== Transmembrane protein 47 (Tmem47), Mus musculus ==

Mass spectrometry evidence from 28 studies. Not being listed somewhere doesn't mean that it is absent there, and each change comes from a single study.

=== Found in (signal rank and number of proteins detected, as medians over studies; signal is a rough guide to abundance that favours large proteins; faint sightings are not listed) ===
cardiomyocytes [no. 1700 of 5500 (1 study)]
spinal cord stem cell cultures [no. 2000 of 7700 (1 study)]
primary neurons [no. 2500 of 9200 (1 study)]
heart [no. 3300 of 6000 (1 study)]
hippocampus [no. 3400 of 6300 (2 studies, 3300 to 3400)]
astrocytes [no. 3700 of 6100 (1 study)]
striatum [no. 4100 of 6700 (2 studies, 3500 to 4600)]
cardiac outflow tract [no. 3900 of 6200 (1 study)]
lung [no. 5000 of 9400 (2 studies, 4800 to 5200)]
thoracic aorta [no. 4700 of 7900 (1 study)]
kidney glomerulus [no. 4900 of 8800 (1 study)]
cortical astrocytes [no. 4300 of 6500 (1 study)]
brain [no. 4800 of 8100 (6 studies, 3300 to 6000)]
C2C12 cells [no. 4800 of 7200 (1 study)]
thalamus [no. 5400 of 8800 (1 study)]
ovary [no. 5500 of 7900 (1 study)]

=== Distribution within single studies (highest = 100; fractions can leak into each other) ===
hippocampus 100, cerebral cortex 45
dorsal spinal cord 100, dorsal root ganglion 31

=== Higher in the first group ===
4 weeks vs 1 week of age, in brain of C57BL/6J mice: 1.8× (n=9)
120 h vs 0 h, in mouse embryonic stem cell-derived gastruloids: quantified only in 120 h (n=3)
96 h vs 0 h, in mouse embryonic stem cell-derived gastruloids: quantified only in 96 h (n=3)
Alpk3 W1538X mutant (control AAV9) vs wild type, in hearts of adult C57BL/6J mice: 2.3× (n=5)
4 weeks vs 1 week of age, in kidney of C57BL/6J mice: 1.7× (n=10)

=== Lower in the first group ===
bleomycin-induced fibrosis at day 28 vs healthy day 0, in lung tissue of mice: 1.8× (n=4)
smooth muscle-specific LRP1 knockout vs wild type, in superior mesenteric artery of 14-week-old mice: quantified only in wild type (n=4)

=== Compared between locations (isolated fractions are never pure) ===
dorsal spinal cord vs dorsal root ganglia, in Mus musculus: 3.2× higher (n=6)